Title: Homo sapiens Dematin (DMTN)

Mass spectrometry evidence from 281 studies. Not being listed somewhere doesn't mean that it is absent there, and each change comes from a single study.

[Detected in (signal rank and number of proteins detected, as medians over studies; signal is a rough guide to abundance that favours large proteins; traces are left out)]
• infected red blood cells (Plasmodium falciparum with Homo sapiens); #58 of 1900 (1 study)
• red blood cells; #62 of 520 (8 studies, middle half 48 to 83)
• reticulocytes; #100 of 1200 (1 study)
• platelets; #190 of 3100 (7 studies, 110 to 760)
• skull bone marrow; #280 of 4300 (1 study)
• premotor cortex; #260 of 3700 (1 study)
• thrombus; #230 of 2300 (1 study)
• blood platelets; #270 of 2600 (4 studies, 180 to 410)
• bone marrow reticulocytes; #250 of 1700 (1 study)
• motor cortex; #340 of 3000 (1 study)
• cerebral cortex; #460 of 5500 (5 studies, 340 to 720)
• pelvis bone marrow; #470 of 5500 (1 study)
• blood; #200 of 950 (3 studies, 100 to 480)
• perirhinal cortex; #480 of 4900 (1 study)
• entorhinal cortex; #500 of 4800 (1 study)
• dorsolateral prefrontal cortex; #380 of 2800 (1 study)
• hippocampus; #490 of 4100 (3 studies, 410 to 630)
• blood serum; #310 of 1300 (1 study)
• skeletal muscle interstitial fluid; #180 of 380 (1 study)
• substantia nigra; #640 of 4800 (3 studies, 500 to 800)
• vertebra bone marrow; #710 of 5400 (1 study)
• subcutaneous adipose tissue; #690 of 4800 (2 studies, 500 to 880)
• temporal cortex; #710 of 4800 (2 studies, 630 to 800)
• cerebral thrombus; #250 of 530 (1 study)
• skull; #710 of 4200 (2 studies, 700 to 720)
• middle temporal gyrus; #640 of 3200 (1 study)
• sensorimotor cortex; #670 of 3200 (1 study)
• temporal lobe; #730 of 3800 (1 study)
• leukocytes; #360 of 880 (1 study)
• white matter; #700 of 3100 (4 studies, 410 to 1200)
• intervertebral disc; #480 of 1400 (1 study)
• vertebra; #980 of 5700 (1 study)
• occipital cortex; #820 of 3800 (1 study)
• frontal cortex; #790 of 3500 (6 studies, 380 to 1400)
• mural thrombus; #560 of 1700 (1 study)
• pelvis; #1000 of 5400 (1 study)
• kidney tubules; #970 of 5000 (1 study)
• prefrontal cortex; #580 of 1600 (3 studies, 580 to 710)
• brain; #980 of 4700 (5 studies, 270 to 2100)
• lymph node perfusate; #550 of 1500 (1 study)
• drain fluid; #620 of 1500 (1 study)
• Purkinje cells; #950 of 3400 (1 study)
• surgical drain fluid; #670 of 1700 (1 study)
• spleen; #950 of 3200 (1 study)
• iPSC-derived dopaminergic neurons; #1600 of 8800 (1 study)
• induced neurons; #1400 of 6500 (2 studies, 980 to 1800)
• VL-17A cells; #1400 of 6100 (1 study)
• hippocampal graft (Homo sapiens with Mus musculus); #1600 of 7600 (1 study)
• meninges; #990 of 2800 (2 studies, 640 to 1300)
• hematopoietic stem cells; #1100 of 3500 (1 study)
• adrenal medulla; #960 of 2400 (1 study)
• sonicate fluid; #870 of 1900 (2 studies, 490 to 1300)
• skeletal muscle; #1500 of 4700 (3 studies, 1300 to 2800)
• MEG-01 cells; #1900 of 7300 (2 studies, 750 to 3000)
• HEL cells; #1600 of 5500 (1 study)
• glioblastoma tumor; #1400 of 3100 (1 study)
• HEL92.1.7 cells; #1800 of 5800 (1 study)
• kidney tubulointerstitium; #2100 of 6800 (1 study)
• SET-2 cells; #2000 of 5900 (1 study)
• medulloblastoma; #2300 of 8200 (1 study)
• dentate gyrus; #1800 of 4900 (1 study)
• medulloblastoma tumor; #2400 of 8300 (1 study)
• lung; #1700 of 4100 (6 studies, 410 to 4100)
• olfactory bulb; #1500 of 3000 (2 studies, 1100 to 2000)
• A-498 cells; #2400 of 7400 (1 study)
• iPSC-derived neurons; #2300 of 6900 (3 studies, 1700 to 2600)
• left ventricle myocardium; #1500 of 2800 (1 study)
• monocytes; #1600 of 3000 (1 study)
• brainstem; #1800 of 4000 (1 study)
• parietal cortex; #1800 of 3700 (1 study)
• cerebellum; #1800 of 3700 (5 studies, 810 to 2400)
• cortical organoids; #2200 of 5500 (2 studies, 1800 to 2600)
• imBMEP-A cells; #1800 of 3500 (1 study)
• trigeminal ganglion; #1400 of 2300 (1 study)
• peripheral blood mononuclear cells; #2400 of 6300 (3 studies, 780 to 3000)
• kidney; #2000 of 4200 (4 studies, 1300 to 2400)
• anterior lens capsule; #2200 of 5500 (1 study)
• high-grade glioma; #2100 of 4600 (1 study)
• temporal artery; #2000 of 4200 (1 study)
• kidney cortex; #2500 of 6200 (1 study)
• stem cell-derived islets; #2200 of 4700 (1 study)
• occipital artery; #2100 of 4200 (1 study)
• liver; #2500 of 6100 (5 studies, 1700 to 3400)
• iPSC-derived midbrain dopaminergic neurons; #2700 of 6800 (2 studies, 2300 to 3000)
• gingival crevicular fluid (Homo sapiens with microbial community); #1600 of 2500 (1 study)
• heart; #2200 of 4300 (2 studies, 1800 to 2600)
• right atrium; #2500 of 5200 (2 studies, 2400 to 2600)
• breast; #3000 of 7300 (1 study)
• pleura; #2600 of 5500 (1 study)
• left ventricle; #2700 of 5600 (4 studies, 1800 to 3100)
• melanoma tumor; #1900 of 2700 (1 study)
• myocardium; #2800 of 6000 (1 study)
• pluripotent stem cell-derived neurons; #2300 of 4100 (1 study)
• LPS141 cells; #3300 of 8200 (1 study)
• pancreatic neuroendocrine neoplasm; #3100 of 7000 (1 study)
• renal proximal tubular epithelial cells; #3200 of 7500 (1 study)
• HepG2 cells; #3300 of 7800 (12 studies, middle half 2700 to 4000)
• colon organoids; #3100 of 6800 (1 study)
• renal proximal tubular epithelial cells (Homo sapiens with BK polyomavirus); #3300 of 7500 (1 study)
• colorectal adenoma; #3000 of 6300 (2 studies, 2500 to 3600)
• bone marrow plasma cells; #3000 of 5900 (1 study)
• adrenal gland; #3200 of 6900 (2 studies, 2700 to 3800)
• left atrium; #2800 of 5300 (1 study)
• pancreatic islets; #2900 of 5200 (2 studies, 2400 to 3400)
• thoracic aorta; #3300 of 6800 (1 study)
• lung tumor; #3300 of 6800 (2 studies, 2500 to 4100)
• BT-20 cells; #3600 of 8100 (1 study)
• synovial membrane; #3300 of 7000 (1 study)
• Huh7 cells; #3600 of 8200 (3 studies, 2000 to 6500)
• metastatic pancreatic ductal adenocarcinoma tumor; #3300 of 7000 (1 study)
• paraganglioma; #2400 of 3500 (1 study)
• neurons; #3100 of 5800 (1 study)
• SH-SY5Y cells; #3600 of 7500 (3 studies, 2900 to 4000)
• BLM cells; #3700 of 7700 (1 study)
• interventricular septum; #3100 of 5400 (1 study)
• NCI-H2030 cells; #3800 of 7900 (1 study)
• UT-7 cells; #3300 of 5900 (1 study)
• right atrial appendage; #2700 of 3900 (1 study)
• Hep3B2.1-7 cells; #3500 of 6600 (1 study)
• cerebral organoids; #3700 of 7200 (4 studies, 3100 to 4500)
• iPSC-derived neuronal cells; #3800 of 7600 (1 study)
• colorectal cancer organoids; #3400 of 6200 (1 study)
• midbrain organoids; #3500 of 6300 (1 study)
• H460 cells; #3600 of 6500 (1 study)
• colon; #3400 of 5800 (2 studies, 2500 to 4300)
• heart left ventricle; #3700 of 6800 (2 studies, 3300 to 4100)
• HepAD38 cells; #3000 of 4400 (1 study)
• A549 cells (Homo sapiens with Simian adenovirus Y25 with Severe acute respiratory syndrome coronavirus 2); #3600 of 6400 (1 study)
• KCNR cells; #4300 of 8700 (1 study)
• NCI-H1975 cells; #4100 of 7900 (1 study)
• proximal tubular epithelial cells; #3700 of 6400 (1 study)
• iPSC-derived neural cells; #4300 of 8300 (1 study)
• A549 cells; #4100 of 7500 (12 studies, middle half 3400 to 4500)
• K562 cells; #4200 of 7900 (6 studies, 2000 to 5500)
• SK-MEL-147 cells; #4200 of 8000 (1 study)
• A549-ACE2 cells (Homo sapiens with Severe acute respiratory syndrome-related coronavirus); #3300 of 4800 (1 study)
• skin; #3500 of 5200 (1 study)
• double-positive cells; #3700 of 5800 (1 study)
• kidney tubular epithelial cells; #4800 of 9200 (1 study)
• A431 cells; #4500 of 7900 (1 study)
• ovarian tumor; #4800 of 8900 (1 study)
• A549-ACE2 cells; #3900 of 5700 (1 study)
• exocrine pancreas; #4300 of 6700 (1 study)
• A549-ACE2 cells (Homo sapiens with Severe acute respiratory syndrome coronavirus 2); #4000 of 5700 (1 study)
• liver endothelial cells; #4900 of 8400 (1 study)
• SK-MEL-2 cells; #4700 of 8000 (1 study)
• skin tumor; #4300 of 6500 (1 study)
• melanoma; #4700 of 7300 (1 study)
• T-ALL cells; #4700 of 7500 (1 study)
• liver metastasis; #4600 of 7000 (1 study)
• SW620 cells; #4700 of 7200 (2 studies, 4500 to 4900)
• SW480 cells; #4900 of 7900 (3 studies, 3700 to 5200)
• PSN1 cells; #5300 of 8900 (1 study)
• MCF7 cells; #5000 of 7800 (1 study)
• ARPE-19 cells; #5200 of 8300 (1 study)
• head and neck squamous cell carcinoma tumor; #5500 of 9200 (1 study)
• colorectal tumor; #5900 of 10000 (1 study)
• lung endothelial cells; #5500 of 8500 (1 study)
• Flp-In T-REx 293 cells; #5700 of 8300 (1 study)
• Mast97 cells; #5900 of 8700 (1 study)
• LNCaP cells; #5900 of 8800 (1 study)
• LS180 cells; #6700 of 11000 (1 study)
• HEK293 cells; #6200 of 9000 (3 studies, 5200 to 6400)
• Merkel cell carcinoma xenograft tumor (Homo sapiens with Mus musculus); #6700 of 11000 (1 study)

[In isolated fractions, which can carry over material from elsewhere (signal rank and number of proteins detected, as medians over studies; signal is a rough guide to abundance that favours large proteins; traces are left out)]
• red blood cells, membranes; #24 of 770 (2 studies, 15 to 34)
• prefrontal cortex, extracellular vesicles; #46 of 820 (1 study)
• caudate nucleus, extracellular vesicles; #62 of 840 (1 study)
• hippocampus, extracellular vesicles; #71 of 870 (1 study)
• red blood cells, membrane vesicles; #51 of 410 (1 study)
• blood serum, peptide fraction; #34 of 140 (1 study)
• hemodialysis filter membrane eluate, eluate; #130 of 1000 (1 study)
• hippocampus, lysis buffer extract; #290 of 4300 (1 study)
• hippocampus, RIPA buffer extract; #420 of 4200 (1 study)
• blood plasma, extracellular vesicles; #320 of 2000 (4 studies, 160 to 550)
• platelets, secretome; #350 of 1900 (1 study)
• blood plasma, depleted of abundant proteins; #550 of 3000 (3 studies, 530 to 860)
• cerebral cortex, synaptoneurosomes; #870 of 5400 (1 study)
• brain, sarkosyl-insoluble fraction; #740 of 2500 (1 study)
• angular gyrus, sarkosyl-insoluble fraction; #1500 of 7500 (1 study)

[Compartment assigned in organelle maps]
• nucleus (UniProt gives cytoplasm and cytosol); NCI-H1975 cells
• actin cytoskeleton, cytosol; HEK293 cells
• endoplasmic reticulum (UniProt gives cytoplasm and cytosol); iNeurons

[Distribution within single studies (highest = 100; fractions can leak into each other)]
• prostate cancer cell lines 100, kidney cancer cell lines 88, stomach cancer cell lines 75, pancreas cancer cell lines 70, down to pleura cancer cell lines 19
• MCF7 cells 100, HCC1187 cells 89, HCC70 cells 68, HCC1954 cells 66, down to SK-BR-3 cells 43
• BT-20 cells 100, SUM149PT cells 65, CAL-51 cells 46, T47D cells 38, down to MDA-MB-157 cells 29
• HCC1937 cells 100, MDA-MB-468 cells 77, HCC1599 cells 51, MDA-MB-231 cells 46, down to MDA-MB-453 cells 34
• HEL92.1.7 cells 100, SET-2 cells 94, UT-7 cells 33, OCI-AML5 cells 11
• red blood cells 100, reticulocytes 46, bone marrow reticulocytes 19
• K562 cells 100, MOLM-16 cells 23

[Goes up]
• 4 Gy ionizing radiation vs unirradiated, both PRDX6 knockdown [human A549 lung carcinoma cells]: 2× (n=3)
• activated platelet-rich plasma vs platelet-poor plasma [blood plasma fractions of elderly patients after depletion of abundant proteins]: 4.2× (n=32)
• 3D culture vs 2D culture [human C3A hepatocellular carcinoma cells]: 2.1× (n=3)
• cortical organoids (IDMA medium) vs undifferentiated iPSCs [10-week cortical organoids differentiated from human induced pluripotent stem cells vs human induced pluripotent stem cells (UCLiOO017-A-1 line)]: quantified only in IDMA organoid (n=3)
• cortical organoids (BrainPhys medium) vs undifferentiated iPSCs [10-week cortical organoids differentiated from human induced pluripotent stem cells vs human induced pluripotent stem cells (UCLiOO017-A-1 line)]: quantified only in BrainPhys organoid (n=3)
• Torin vs DMSO [cultured human cells (FamC set)]: 1.4× (n=4)
• Torin plus CK2 inhibitor vs Torin alone [cultured human cells (FamC set)]: 1.4× (n=4)
• 14 days of differentiation (PBS) vs undifferentiated [human neural stem cells differentiated in culture for 14 days vs human neural stem cells in culture]: quantified only in PBS (n=3)
• late basophilic stage vs proerythroblast/early basophilic stage [FACS-sorted erythroid cells from in vitro differentiation of human CD34+ hematopoietic stem and progenitor cells]: 1.6× (n=4)
• polychromatophilic stage vs late basophilic stage [FACS-sorted erythroid cells from in vitro differentiation of human CD34+ hematopoietic stem and progenitor cells]: 2.2× (n=4)
• orthochromatic stage vs polychromatophilic stage [FACS-sorted erythroid cells from in vitro differentiation of human CD34+ hematopoietic stem and progenitor cells]: 2.1× (n=4)
• YRDC knockdown vs control knockdown, both in high threonine medium [human GSC456 glioblastoma stem cells]: 1.5× (n=4)
• gefitinib-resistant HCC827/GR vs parental HCC827 [human HCC827 lung adenocarcinoma cells]: quantified only in GR resistant (n=3)
• SDHA knockout vs control [human HEK293 cells]: quantified only in SDHA KO (n=3)
• 14 days on 2D polystyrene vs day 0 [CD34-positive hematopoietic stem cells from mobilized peripheral blood of healthy donors, expanded in vitro]: 2.7× (n=4)
• 14 days on 3D PDMS scaffolds vs day 0 [CD34-positive hematopoietic stem cells from mobilized peripheral blood of healthy donors, expanded in vitro]: 2.4× (n=4)
• day 11 vs day 7 of culture [human hematopoietic stem cells cultured ex vivo]: 2× (n=4)
• 10 mM FAC with copper vs untreated [human Huh7 hepatoma cells]: 1.5× (n=4)
• day 7 vs day 0 of differentiation [human imBMEP-A immortalized bone marrow erythroid progenitor cells]: 10× (n=8)
• Ngn2-induced neurons (18 days) vs hiPSCs [human hiPSC-derived Ngn2-induced neurons vs human hiPSCs]: 38× (n=2)
• 9 days of differentiation vs undifferentiated iPSCs [human iPSC-derived NGN2-induced glial-free excitatory neurons (igNeurons) differentiated from iPSCs]: 3.2× (n=3)
• day 40 neurons vs undifferentiated iPSCs [human iPSC-derived NGN2-induced glial-free excitatory neurons (igNeurons) differentiated from iPSCs]: 3.7× (n=3)
• day 7 of neuronal induction vs undifferentiated iPSCs [human iPSC-derived cells carrying doxycycline-inducible NGN2, cultured feeder-free]: quantified only in Day 7 neurons (n=3)
• day 14 of neuronal induction vs undifferentiated iPSCs [human iPSC-derived cells carrying doxycycline-inducible NGN2, cultured feeder-free]: quantified only in Day 14 neurons (n=3)
• aneurysm tissue without thrombus vs control aorta [infrarenal abdominal aorta tissue from human adults]: 3.7× (n=5)
• day 10 of neuronal differentiation vs undifferentiated iPSCs [human KOLF2.1J iPSCs differentiated into neurons in culture]: quantified only in day 10 (n=5)
• day 14 of neuronal differentiation vs undifferentiated iPSCs [human KOLF2.1J iPSCs differentiated into neurons in culture]: quantified only in day 14 (n=5)
• day 21 of neuronal differentiation vs undifferentiated iPSCs [human KOLF2.1J iPSCs differentiated into neurons in culture]: quantified only in day 21 (n=5)
• day 28 of neuronal differentiation vs undifferentiated iPSCs [human KOLF2.1J iPSCs differentiated into neurons in culture]: quantified only in day 28 (n=5)
• LIN28A overexpression vs empty vector [human K562 cells stably transduced with a lentiviral vector]: 1.4× (n=3)
• chromophobe renal cell carcinoma tumour vs adjacent healthy kidney tissue [adjacent non-tumour kidney tissue from patients with chromophobe renal cell carcinoma]: 1.9× (n=10)
• erythrocytes vs circulating reticulocytes [human erythrocytes isolated from peripheral blood vs human circulating reticulocytes isolated from peripheral blood]: 2.2× (n=4)
• blood frozen at -80 °C for 21 days vs fresh, extruded vesicles [erythrocyte membrane vesicles extruded from ghosts of human donor erythrocytes]: 3.6× (n=3)
• blood frozen at -80 °C for 21 days vs fresh, ultracentrifuged vesicles [erythrocyte membrane vesicles from human donor erythrocytes, purified by ultracentrifugation on a citrate cushion]: 15× (n=3)
• rosiglitazone vs DMSO (8 days) [in vitro differentiated human SGBS adipocytes]: 1.9× (n=3)
• 10 µM TBBPS vs DMSO (8 days) [in vitro differentiated human SGBS adipocytes]: 1.8× (n=4)
• 10 µM TCBPS vs DMSO (8 days) [in vitro differentiated human SGBS adipocytes]: 2.1× (n=4)
• 2 days after wounding vs 1 day after wounding [full-thickness skin biopsies from leg wounds of healthy older adults]: 1.9× (n=14)
• day 60 vs day 40 [intact dorsal forebrain-enriched telencephalic organoids grown from human H9 embryonic stem cells]: 1.4× (n=3)
• reconditioning with whole blood vs decellularized [tissue-engineered human veins]: 4.2× (n=15)

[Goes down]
• adrenocortical tumour vs normal adrenal tissue [adrenal gland tissue from children]: 3.1× (n=32)
• Alzheimer's disease vs age-matched controls [angular gyrus of human brain, sarkosyl-insoluble fraction]: 1.8× (n=44)
• 7 days storage vs immediate processing, citrate tube [large extracellular vesicles isolated from blood plasma of healthy adults]: 3.1× (n=3)
• bone marrow (immature) reticulocytes vs circulating reticulocytes [human bone marrow reticulocytes vs human circulating reticulocytes isolated from peripheral blood]: 2.5× (n=4)
• triple-negative breast tumor vs matched adjacent non-tumor tissue [surgically resected breast tissue from patients with triple-negative breast cancer]: 7.8× (n=9)
• development group (neonates and infants) vs children and adults [brain microvessels isolated from post-mortem human cortex]: 2.8× (n=10)
• MLN4924 vs DMSO in complete medium [human HEK293T cells]: 2.1× (n=4)
• H1N1 (MOI 5, 5 days) vs mock infection [human iPSC-derived (KOLF2.1J) neurons differentiated for 21 days]: 1.9× (n=3)
• HSV-1 (MOI 0.1, 5 days) vs mock infection [human iPSC-derived (KOLF2.1J) neurons differentiated for 21 days]: 2.2× (n=3)
• HSV-1 (MOI 1, 5 days) vs mock infection [human iPSC-derived (KOLF2.1J) neurons differentiated for 21 days]: 3.1× (n=3)
• ATP6V1E1 knockdown vs non-targeting control [lysosomes isolated by Lyso-IP from human K562 CRISPRi cells (total lysosomal extract)]: 1.5× (n=3)
• imatinib-resistant ImR vs parental K562, both drug-free [human K562 chronic myeloid leukemia cells and their imatinib-resistant derivative ImR]: 2.8× (n=4)
• lung adenocarcinoma vs matched adjacent normal lung [surgically resected lung tissue from lung adenocarcinoma patients]: quantified only in normal adjacent lung (n=22)
• lung tumor vs normal tumor-adjacent tissue [lung tissue of non-small cell lung cancer patients]: 2.6× (n=25)
• day 120 vs day 40 in hSYN1::dTomato+ neurons [hSYN1::dTomato-positive cells FACS-sorted from telencephalic organoids grown from human H9 dual reporter stem cells]: 2.4× (n=3)
• fragile X syndrome vs control [neurons differentiated from human pluripotent stem cells]: 1.7× (n=4)
• 10 µM TBBPA vs DMSO (8 days) [in vitro differentiated human SGBS adipocytes]: 1.7× (n=4)
• differentiated vs undifferentiated, wild type [human SH-SY5Y neuroblastoma cells]: 2.1× (n=3)

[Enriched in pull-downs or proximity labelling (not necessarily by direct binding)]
• HA-miniTurboID-DPP9 pull-down vs DPP9 knockout cells without bait [streptavidin pull-downs of biotinylated proteins from human HEK293 DPP9 knockout Flp-In T-REx cells]: quantified only in mTB-DPP9 bait (n=3)
• TurboID-RNF10 (24 h) pull-down vs TurboID-eGFP (6 h induction) pull-down [streptavidin pull-downs of biotinylated proteins from human HEK293 Flp-In cells expressing TurboID-RNF10 vs streptavidin pull-downs of biotinylated proteins from human HEK293 Flp-In cells expressing TurboID-eGFP]: 3.4× (n=3)
• PSMA4-BirA* pull-down vs BirA* alone [streptavidin pull-downs from human HEK293T (Flp-In T-REx 293) cells with tetracycline-induced expression of the biotin ligase BirA*, grown with biotin]: 5.7× (n=4)
• TurboID-TAp53β pull-down vs TurboID alone [streptavidin pull-downs from human U2OS Flp-In T-REx cells expressing TurboID fusions, induced with tetracycline for 24 h]: quantified only in TAp53β (n=3)

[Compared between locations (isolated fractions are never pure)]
• late vs early endosomes, infected without amphotericin B [Homo sapiens A549 cells]: 3.3× lower (n=3)
• primary adipocytes vs stromal vascular fraction [Homo sapiens]: 3.8× lower (n=7)
• density fraction 7 (mitochondria-enriched EVs) vs fraction 4 (endo-lysosomal-enriched EVs) [extracellular vesicles isolated by density gradient from postmortem brain tissue of individuals with Alzheimer's disease]: 2.1× lower (n=8)
• isolated cerebral vessels vs bulk cortical tissue [cortical brain tissue of healthy adult humans]: 3.2× lower (n=4)
• hSYN1::dTomato+ neurons vs SOX2::EGFP+ progenitors at day 60 [Homo sapiens]: 3.3× higher (n=3)
• islets vs exocrine tissue, non-pregnant [Homo sapiens]: 1.6× higher (n=6)
• red blood cells vs dermal interstitial fluid [Homo sapiens]: quantified only in red blood cells (n=5)
• type II vs type I fibers, before training [Homo sapiens skeletal muscle]: 3.7× higher (n=12)
• type II vs type I fibers, before training [Homo sapiens skeletal muscle]: 4× higher (n=12)
• subacromial bursa vs supraspinatus tendon [Homo sapiens]: 2.6× higher (n=7)

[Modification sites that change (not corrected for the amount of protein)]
• S105 phosphorylation (Q08495): CRP-XL (10 µg/ml, 5 min) vs resting [washed blood platelets from healthy adult volunteers]: 1.7× higher (n=5)
• S105 phosphorylation (Q08495): 10% serum (10 min) vs untreated [human BT-474 cells]: 5.7× higher (n=4)
• S105 phosphorylation (Q08495): 10% serum (10 min) vs untreated [human cardiac myocytes (HCM) in culture]: 4.2× higher (n=4)
• S105 phosphorylation (Q08495): 10% serum (10 min) vs untreated [human DLD-1 cells]: 6× higher (n=4)
• S105 phosphorylation (Q08495): 10% serum (10 min) vs untreated [human HaCaT cells]: 2.9× higher (n=4)
• S105 phosphorylation (Q08495): 10% serum (10 min) vs untreated [human HepG2 cells]: 2.2× higher (n=4)
• S105 phosphorylation (Q08495): 10% serum (10 min) vs untreated [human MIA PaCa-2 cells]: 1.8× higher (n=4)
• S105 phosphorylation (Q08495): 10% serum (10 min) vs untreated [human ML-1 cells]: 5.8× higher (n=4)
• S105 phosphorylation (Q08495): trametinib (1 µM, 2 h) vs DMSO [human WM239a melanoma cells stably expressing BRAF V600E]: 8.3× lower (n=4)
• S11 phosphorylation (Q08495): CRP-XL (10 µg/ml, 5 min) vs resting [washed blood platelets from healthy adult volunteers]: 1.6× higher (n=5)
• S113 phosphorylation (Q08495): orthochromatic stage vs polychromatophilic stage [FACS-sorted erythroid cells from in vitro differentiation of human CD34+ hematopoietic stem and progenitor cells]: 4.1× higher (n=4)
• S16 phosphorylation (Q08495): CRP-XL (10 µg/ml, 5 min) vs resting [washed blood platelets from healthy adult volunteers]: 1.7× lower (n=5)
• S18 phosphorylation (Q08495): CRP-XL (10 µg/ml, 5 min) vs resting [washed blood platelets from healthy adult volunteers]: 4.8× lower (n=5)
• S21 phosphorylation (Q08495): CRP-XL (10 µg/ml, 5 min) vs resting [washed blood platelets from healthy adult volunteers]: 1.3× higher (n=5)
• S22 phosphorylation (Q08495): orthochromatic stage vs polychromatophilic stage [FACS-sorted erythroid cells from in vitro differentiation of human CD34+ hematopoietic stem and progenitor cells]: 2.8× higher (n=4)
• S26 phosphorylation (Q08495): orthochromatic stage vs polychromatophilic stage [FACS-sorted erythroid cells from in vitro differentiation of human CD34+ hematopoietic stem and progenitor cells]: 3.4× higher (n=4)
• S26 phosphorylation (Q08495): cisplatin for 24 h vs untreated, V5 control cells [human OVCAR5 ovarian cancer cells]: 2.9× higher (n=4)
• S28 phosphorylation (Q08495): CRP-XL (10 µg/ml, 5 min) vs resting [washed blood platelets from healthy adult volunteers]: 2.9× higher (n=5)
• S289 phosphorylation (Q08495): orthochromatic stage vs polychromatophilic stage [FACS-sorted erythroid cells from in vitro differentiation of human CD34+ hematopoietic stem and progenitor cells]: 4× higher (n=4)
• S289 phosphorylation (Q08495): MRTX1257 (24 h) vs DMSO [human NCI-H358 lung cancer cells]: 1.4× higher (n=4)
• S289 phosphorylation (Q08495): LB-100 (4 µM, 12 h) vs untreated [human SW-480 colorectal adenocarcinoma cells]: quantified only in LB-100 (n=4)
• S289 phosphorylation (Q08495): MRTX1257 (72 h) vs DMSO [human SW837 colorectal cancer cells]: 1.3× higher (n=4)
• S307 phosphorylation (Q08495): CRP-XL (10 µg/ml, 5 min) vs resting [washed blood platelets from healthy adult volunteers]: 2.1× higher (n=5)
• S333 phosphorylation (Q08495): CRP-XL (10 µg/ml, 5 min) vs resting [washed blood platelets from healthy adult volunteers]: 1.4× higher (n=5)
• S333 phosphorylation (Q08495): DYRK1A(WT)-SFB overexpression vs parental [human RPE-1 retinal pigment epithelial cells]: 1.4× lower (n=4)
• S333 phosphorylation (Q08495): kinase-dead DYRK1A(K188R)-SFB vs wild-type DYRK1A-SFB overexpression [human RPE-1 retinal pigment epithelial cells]: 1.6× higher (n=4)
• S372 phosphorylation (Q08495): CRP-XL (10 µg/ml, 5 min) vs resting [washed blood platelets from healthy adult volunteers]: 1.9× higher (n=5)
• S372 phosphorylation (Q08495): 10% serum (10 min) vs untreated [human MIA PaCa-2 cells]: 4.2× lower (n=4)
• S372 phosphorylation (Q08495): LB-100 (4 µM, 12 h) vs untreated [human SW-480 colorectal adenocarcinoma cells]: 2.5× higher (n=4)
• S383 phosphorylation (Q08495): orthochromatic stage vs polychromatophilic stage [FACS-sorted erythroid cells from in vitro differentiation of human CD34+ hematopoietic stem and progenitor cells]: 2.9× higher (n=4)
• S90 phosphorylation (Q08495): CRP-XL (10 µg/ml, 5 min) vs resting [washed blood platelets from healthy adult volunteers]: 3.9× higher (n=5)
• S92 phosphorylation (Q08495): CRP-XL (10 µg/ml, 5 min) vs resting [washed blood platelets from healthy adult volunteers]: 6.4× lower (n=5)
• S92 phosphorylation (Q08495): 10% serum (10 min) vs untreated [human cardiac myocytes (HCM) in culture]: 21× lower (n=4)
• S92 phosphorylation (Q08495): 10% serum (10 min) vs untreated [human DLD-1 cells]: 2.3× lower (n=4)
• S92 phosphorylation (Q08495): 2 µM rosiglitazone vs solvent control [differentiated human SGBS adipocytes at day 12]: quantified only in rosiglitazone (n=4)
• S92 phosphorylation (Q08495): trametinib (1 µM, 2 h) vs DMSO [human WM239a melanoma cells stably expressing BRAF V600E]: 3.2× higher (n=4)
• S96 phosphorylation (Q08495): 2 µM rosiglitazone vs solvent control [differentiated human SGBS adipocytes at day 12]: quantified only in rosiglitazone (n=4)
• T91 phosphorylation (Q08495): CRP-XL (10 µg/ml, 5 min) vs resting [washed blood platelets from healthy adult volunteers]: 2× higher (n=5)